UDP-glycosyltransferase 84A2 (UGT84A2) in Arabidopsis thaliana

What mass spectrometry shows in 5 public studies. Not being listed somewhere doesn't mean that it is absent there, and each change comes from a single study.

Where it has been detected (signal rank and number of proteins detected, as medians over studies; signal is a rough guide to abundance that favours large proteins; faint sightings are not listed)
• seed: rank 2200 of 7800 (1 study)
• seedling: rank 3900 of 6100 (1 study)
• whole plant: rank 6300 of 10000 (1 study)

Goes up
• whole seedlings of Arabidopsis thaliana Col-0 grown 3 days in the dark | 24 h white light vs 0 h (etiolated) | 6.6× (n=3)

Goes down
• shoots of Arabidopsis thaliana seedlings | 48 h phosphate resupply vs continued phosphate starvation | 4.9× (n=4)